**PER39 – Peroxidase 39 in Arabidopsis thaliana**

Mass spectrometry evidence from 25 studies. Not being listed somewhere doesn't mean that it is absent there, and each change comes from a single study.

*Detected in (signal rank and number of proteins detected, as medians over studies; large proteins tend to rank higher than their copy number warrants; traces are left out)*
  root — rank 440 of 4800 (7 studies, 96 to 1300)
  seedling — rank 1400 of 5200 (10 studies, middle half 1100 to 2200)
  leaf — rank 1500 of 3600 (2 studies, 1200 to 1900)
  whole plant — rank 2100 of 4900 (3 studies, 1000 to 2300)

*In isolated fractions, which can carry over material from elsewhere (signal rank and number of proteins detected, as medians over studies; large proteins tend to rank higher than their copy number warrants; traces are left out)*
  hypocotyl, cytosol — rank 250 of 2900 (1 study)
  leaf apoplast, apoplastic fluid — rank 300 of 1800 (1 study)
  leaf apoplast, apoplastic fluid (Arabidopsis thaliana with Albugo laibachii) — rank 440 of 2000 (1 study)
  leaf apoplast, apoplastic fluid (Arabidopsis thaliana with Albugo candida) — rank 570 of 2000 (1 study)

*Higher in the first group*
  6-day-old Arabidopsis thaliana Col-0 seedlings | lincomycin vs untreated, in Col-0 | 2.4-fold (n=3)
  6-day-old Arabidopsis thaliana gun1-102 mutant seedlings | lincomycin vs untreated, in gun1-102 mutant | 1.9-fold (n=3)
  Arabidopsis thaliana Col-0 plants | carbon starvation vs control with carbon | 2.4-fold (n=4)
  Arabidopsis thaliana plants | carbon starvation vs control with carbon, in atg5 knockout | 2.4-fold (n=4)
  Arabidopsis thaliana plants | carbon starvation vs control with carbon, in atg8 nine-gene mutant | 1.5-fold (n=4)

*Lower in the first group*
  apoplastic cell wall-associated proteins extracted with CaCl2 from rosettes of Arabidopsis thaliana accession Col-0 | cold acclimation vs non-acclimated | 2.9-fold (n=4)
  Arabidopsis thaliana Col-0 plants | nitrogen starvation vs control with nitrogen | 1.8-fold (n=4)
  Arabidopsis thaliana plants | nitrogen starvation vs control with nitrogen, in atg5 knockout | 2.6-fold (n=4)
  Arabidopsis thaliana plants | nitrogen starvation vs control with nitrogen, in atg7 knockout | 2.5-fold (n=4)
  Arabidopsis thaliana plants | nitrogen starvation vs control with nitrogen, in atg8 nine-gene mutant | 2.9-fold (n=4)